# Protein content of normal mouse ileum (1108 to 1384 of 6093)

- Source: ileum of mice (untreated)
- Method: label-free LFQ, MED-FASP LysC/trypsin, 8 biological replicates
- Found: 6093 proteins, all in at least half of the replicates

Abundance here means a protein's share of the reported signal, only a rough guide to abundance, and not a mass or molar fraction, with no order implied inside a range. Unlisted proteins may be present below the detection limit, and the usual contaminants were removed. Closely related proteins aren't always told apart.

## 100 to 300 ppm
- Aacs
- Abcf1
- Acaca
- Acbd3
- Acin1
- Acsl1
- Adam10
- Add3
- Adss2
- Ahsa1
- Aimp2
- Akr1c19
- Aldh6a1
- Alpi
- Ankfy1
- Anxa3
- Ap1g2
- Ap1m2
- Ap3b1
- Arfgef1
- Arhgdib
- Arl8b
- Asah1
- Asl
- Asph
- Atp13a1
- Atp5f1d
- Atp5f1e
- B3gnt3
- Bcat2
- Bcl2l15
- Birc6
- Blmh
- Bub3
- C1qbp
- Cab39
- Cacybp
- Capg
- Capns1
- Capza1
- Carmil1
- Casp7
- Cav1
- Cavin3
- Ccar1
- Ccar2
- Ccdc47
- Ceacam1
- Ces1d
- Chchd2
- Chchd3
- Chd2
- Chp1
- Cldn7
- Clic4
- Clic5
- Clip2
- Clptm1
- Cnot1
- Col15a1
- Coro7
- Cox6a1
- Cpsf6
- Crk
- Csnk2a1
- Ctbp1
- Ctsd
- Cubn
- Cyp2c65
- Cyp2d26
- Cyp4f40
- Dcps
- Ddx39a
- Defa3/Defa8/Defa14/…
- Defa42
- Dek
- Dera
- Dgat1
- Dhrs4
- Dhrs7b
- Dkc1
- Dnajc3
- Dync1li1
- Eea1
- Eif3h
- Eif3i
- Eif4g2
- Eif5
- Eif6
- Engase
- Erbin
- Erh
- Erp29
- Esyt2
- Ewsr1
- Fam234a
- Fam98c
- Fcsk
- Fga
- Flii
- Fmo2
- Fth1
- Galm
- Gbp2
- Gcdh
- Gfus
- Gk
- Glod4
- Glrx
- Glrx3
- Gmps
- Gstm2
- Gstt1
- H3c1
- Hars1
- Hcfc1
- Hdac1
- Hdhd3
- Hexa
- Hint2
- Hnrnpll
- Hnrnpul1
- Impdh2
- Ipo7
- Kank2
- Kbtbd11
- Khk
- Kif13b
- Klc4
- Kpna6
- Larp1
- Mal2
- Map2k2
- Mark2
- Mat2a
- Mcm4
- Mep1a
- Mgst1
- Mia3
- Mmp7
- Mri1
- Mtrex
- Mtx2
- Myh10
- Myof
- Naa15
- Nampt
- Nasp
- Ndrg1
- Ndufa2
- Ndufa8
- Ndufb10
- Ndufb7
- Ndufs8
- Nedd4
- Nlrp6
- Nme1
- Nmes1
- Nos2
- Nt5c
- Nudc
- Nup205
- Nup93
- Nup98
- Opa1
- Pacsin2
- Pafah1b1
- Pak2
- Parp1
- Parp9
- Pc
- Pcna
- Pdhb
- Pdia5
- Pdlim5
- Pdxk
- Pfkl
- Pgrmc1
- Plcd1
- Plxnb2
- Pnn
- Pnpt1
- Poldip3
- Polr2b
- Ppp1ca
- Ppp2r5d
- Ppp6r3
- Prkcd
- Prmt1
- Prodh
- Prpsap1
- Prrc1
- Psmb6
- Psmc1
- Psmd8
- Ptges2
- Ptgfrn
- Ptgr1
- Ptgr3
- Ptgs1
- Ptprc
- Puf60
- Pura
- Pycr3
- Qdpr
- QNG1
- Rangap1
- Rcc1
- Rpl37a
- Rps29
- Rtn1
- RTRAF
- S100a11
- Safb
- Sar1a
- Sarnp
- Scamp2
- Sdhc
- Sec11a
- Sec11c
- Sec13
- Sec24d
- Septin5
- Sgpl1
- Skp1
- Slc25a13
- Slc25a15
- Slc25a4
- Slc35a3
- Slc4a4
- Smarca4
- Smarca5
- Smarcc2
- Snrpa
- Snrpa1
- Snrpd3
- Snx1
- Snx2
- Snx5
- Spcs2
- Sptlc2
- Srp68
- Srpra
- Srsf5
- St14
- St3gal4
- Stat3
- Stim1
- Stmn1
- Strap
- Syne2
- Sypl1
- Tbcd
- Tecr
- Thrap3
- Tjp1
- Tm9sf4
- Tmem33
- Tmod3
- Tmsb4x
- Tns1
- Tomm70
- Tor1aip2
- Tppp3
- Tst
- Txnl1
- Uap1l1
- Uba2
- Ube2i
- Ube2v1
- Uqcr10
- Usp14
- Vapb
- Vasp
- Vps26a
- Vps4b
- Yars1